Proteins detected in gonad tissue of the geoduck clam Panopea generosa

Gonad tissue was taken from geoduck clams (Panopea generosa) in Puget Sound over the course of gametogenesis, from the stage when germ cells begin to differentiate to the stage when animals are ready to spawn. The list pools male and female gonads from early, middle and late stages. Proteins were digested with trypsin and identified by label-free LC-MS/MS. Geoduck sequences have few curated annotations, so proteins carry names borrowed from homologues in mussels, flies and mice.

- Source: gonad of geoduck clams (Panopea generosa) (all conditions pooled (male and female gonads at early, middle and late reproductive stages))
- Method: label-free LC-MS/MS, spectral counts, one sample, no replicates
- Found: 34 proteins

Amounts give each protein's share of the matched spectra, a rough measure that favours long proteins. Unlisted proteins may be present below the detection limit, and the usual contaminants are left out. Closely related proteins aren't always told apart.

gene,accession,protein,matched_species,share (%)
MGAL_10B092169A,A0A8B6GYR0,Actin,Mytilus galloprovincialis,13
MGAL_10B034960,A0A8B6H7P5,Tubulin alpha chain,Mytilus galloprovincialis,6.5
Tubb4b,P68372,Tubulin beta-4B chain,Mus musculus,5.1
MGAL_10B045158,A0A8B6D810,Spectrin alpha,Mytilus galloprovincialis,4.8
MGAL_10B051510,A0A8B6GIC2,Myosin heavy chain 6/7,Mytilus galloprovincialis,3.7
MGAL_10B074205,A0A8B6H3U1,Actinin alpha,Mytilus galloprovincialis,3.4
ATPsynbeta,Q05825,"ATP synthase subunit beta, mitochondrial",Drosophila melanogaster,3.4
Actb,P60710,"Actin, cytoplasmic 1",Mus musculus,3.4
Hsc70-4,P11147,Heat shock 70 kDa protein cognate 4,Drosophila melanogaster,3.1
P91958,P91958,Tropomyosin,Mytilus galloprovincialis,3.1
Cam,P62152,Calmodulin,Drosophila melanogaster,2
MGAL_10B047227,A0A8B6CW94,"Alpha-1,4 glucan phosphorylase",Mytilus galloprovincialis,2
MGAL_10B056553,A0A8B6CRC1,ATP synthase subunit alpha,Mytilus galloprovincialis,2
hsp90-2,C0Z203,Heat shock protein 90,Mytilus galloprovincialis,1.7
MGAL_10B042719,A0A8B6H7X6,Myosin heavy chain 6/7,Mytilus galloprovincialis,1.7
Msn,P26041,Moesin,Mus musculus,1.7
MGAL_10B070892,A0A8B6GTS1,Omega-crystallin,Mytilus galloprovincialis,1.7
MGAL_10B003772,A0A8B6EY33,Actin beta/gamma 1,Mytilus galloprovincialis,1.7
MGAL_10B004219,A0A8B6DZ81,Glyceraldehyde-3-phosphate dehydrogenase,Mytilus galloprovincialis,1.4
MGAL_10B060766,A0A8B6C2P9,Enolase,Mytilus galloprovincialis,1.4
eEF1alpha1,P08736,Elongation factor 1-alpha 1,Drosophila melanogaster,1.4
MGAL_10B026869,A0A8B6EYD8,Elongation factor 2,Mytilus galloprovincialis,1.4
A0A8B6BIE8,A0A8B6BIE8,Flotillin,Mytilus galloprovincialis,1.4
His3.3A,C0HL66,Histone H3.3A,Drosophila melanogaster,1
P4HB,I6QQ41,Protein disulfide-isomerase,Mytilus galloprovincialis,1
His2Av,P08985,Histone H2A.v,Drosophila melanogaster,1
Rab11b,P46638,Ras-related protein Rab-11B,Mus musculus,1
Eif4a1,P60843,Eukaryotic initiation factor 4A-I,Mus musculus,1
Ppp2ca,P63330,Serine/threonine-protein phosphatase 2A catalytic subunit alpha isoform,Mus musculus,1
Pgk,Q01604,Phosphoglycerate kinase,Drosophila melanogaster,1
Snx3,Q9VG51,Sorting nexin-3,Drosophila melanogaster,1
MGAL_10B079156,A0A8B6DFL6,Spectrin beta chain,Mytilus galloprovincialis,1
AM593_06463,A0A3L5TR56,Small ribosomal subunit protein eS28,Mytilus galloprovincialis,1
His4,P84040,Histone H4,Drosophila melanogaster,1

Cytoskeletal and contractile proteins lead the list, including actin, alpha and beta tubulin, spectrin, myosin heavy chain, alpha-actinin and tropomyosin. Some of this likely comes from muscle and connective tissue surrounding the gonadal follicles. Alpha-1,4 glucan phosphorylase ranks high, consistent with the glycogen reserves that bivalves mobilize to fuel gamete production.